TGGT1_265870B pantoate-beta-alanine ligase, Toxoplasma gondii

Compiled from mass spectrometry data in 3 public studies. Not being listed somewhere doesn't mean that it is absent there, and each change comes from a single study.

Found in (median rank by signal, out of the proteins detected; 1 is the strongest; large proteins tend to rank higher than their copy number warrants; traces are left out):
* tachyzoites | rank 2600 of 4800 (2 studies, 2400 to 2700)

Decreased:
* RNA-binding-deficient TgPRO mutant vs wild-type TgPRO, both at ambient 21% oxygen — Toxoplasma gondii tachyzoites (RH dKU80 background) complemented with TgPRO, grown in human fibroblasts and isolated — 2.6x (n=3)
* 1% oxygen vs 21% oxygen, in parasites with wild-type TgPRO — Toxoplasma gondii tachyzoites (RH dKU80 background) complemented with TgPRO, grown in human fibroblasts and isolated — 2.5x (n=3)